Zea mays ZEAMMB73_Zm00001d014673 – Eucaryotic initiation factor4

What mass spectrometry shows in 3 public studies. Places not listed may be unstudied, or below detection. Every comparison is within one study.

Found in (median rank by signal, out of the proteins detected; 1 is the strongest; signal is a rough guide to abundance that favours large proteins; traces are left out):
• embryo	rank 200 of 1700 (1 study)
• callus	rank 560 of 1400 (1 study)
• leaf	rank 790 of 1700 (1 study)

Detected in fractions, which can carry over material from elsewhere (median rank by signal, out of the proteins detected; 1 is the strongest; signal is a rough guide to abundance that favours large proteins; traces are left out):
• leaf, depleted of abundant proteins	rank 99 of 2100 (1 study)

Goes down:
• callus induced from immature embryo (one month) vs immature embryo — callus induced in culture from immature zygotic embryos of maize Tuxpeño VS-535 vs immature zygotic embryos of maize Tuxpeño VS-535 — 2.4× (n=3)
• callus induced from mature embryo (one month) vs mature embryo — callus induced in culture from mature zygotic embryos of maize Tuxpeño VS-535 vs mature zygotic embryos of maize Tuxpeño VS-535 — 2.7× (n=3)